TG 20:0_36:2

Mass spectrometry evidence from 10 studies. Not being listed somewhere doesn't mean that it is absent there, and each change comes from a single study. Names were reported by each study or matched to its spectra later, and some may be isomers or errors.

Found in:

* blood plasma (Homo sapiens); 3 studies
* blood serum (Homo sapiens); 1 study
* umbilical cord blood plasma (Homo sapiens); 1 study
* MCF-7 cells (Homo sapiens); 1 study
* T-47D cells (Homo sapiens); 1 study
* A549 cells (Homo sapiens); 1 study
* bone marrow-derived macrophages (Mus musculus); 1 study
* liver (Mus musculus); 1 study
* white adipose tissue (Myotis lucifugus); 1 study

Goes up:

* acetylated LDL preload vs untreated [bone marrow-derived macrophages from male C57BL/6J mice]: 10× (n=4)
* TLR2 ligand (48 h) vs untreated [bone marrow-derived macrophages from male C57BL/6J mice]: 1.6× (n=4)
* TLR3 ligand (48 h) vs untreated [bone marrow-derived macrophages from male C57BL/6J mice]: 17× (n=4)
* TLR4 ligand (48 h) vs untreated [bone marrow-derived macrophages from male C57BL/6J mice]: 23× (n=4); this study has 5 more such comparisons
* TLR3 ligand (24 h) vs untreated [bone marrow-derived macrophages differentiated in culture from C57BL/6J mice]: 3.1× (n=4)
* TLR4 ligand (24 h) vs untreated [bone marrow-derived macrophages differentiated in culture from C57BL/6J mice]: 2.7× (n=4)
* TLR2 ligand (48 h) vs untreated [bone marrow-derived macrophages differentiated in culture from C57BL/6J mice]: 2.3× (n=4)
* TLR3 ligand (48 h) vs untreated [bone marrow-derived macrophages differentiated in culture from C57BL/6J mice]: 15× (n=4); this study has 3 more such comparisons
* TLR2 ligand (48 h) vs untreated [bone marrow-derived macrophages from C57BL/6J mice]: 2.4× (n=4)
* TLR3 ligand (48 h) vs untreated [bone marrow-derived macrophages from C57BL/6J mice]: 29× (n=4)
* TLR4 ligand (48 h) vs untreated [bone marrow-derived macrophages from C57BL/6J mice]: 12× (n=4)
* TLR7 ligand (48 h) vs untreated [bone marrow-derived macrophages from C57BL/6J mice]: 7.4× (n=4); this study has 2 more such comparisons
* TLR3 ligand vs untreated [bone marrow-derived macrophages from C57BL/6J mice, wild-type]: 8.5× (n=4)
* TLR4 ligand vs untreated [bone marrow-derived macrophages from C57BL/6J mice, wild-type]: 3.8× (n=4)
* TLR4 ligand plus interferon-gamma vs untreated [bone marrow-derived macrophages from C57BL/6J mice, wild-type]: 5.4× (n=4)
* interferon-gamma vs untreated, in IFNAR knockout cells [bone marrow-derived macrophages from C57BL/6J mice, IFNAR knockout]: 1.9× (n=4); this study has 2 more such comparisons
* giredestrant (7 days) vs DMSO [human MCF-7 breast cancer cells]: 1.7× (n=4)
* giredestrant (1 nM, 7 days) vs DMSO [human MCF-7 breast cancer cells]: 1.8× (n=4)
* palbociclib (200 nM, 7 days) vs DMSO [human MCF-7 breast cancer cells]: 2.3× (n=4)
* giredestrant plus palbociclib (7 days) vs DMSO [human MCF-7 breast cancer cells]: 4.7× (n=4)

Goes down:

* giredestrant (1 nM, 7 days) vs DMSO [human T-47D breast cancer cells]: 2.2× (n=4)
* giredestrant plus palbociclib (7 days) vs DMSO [human T-47D breast cancer cells]: 3.7× (n=4)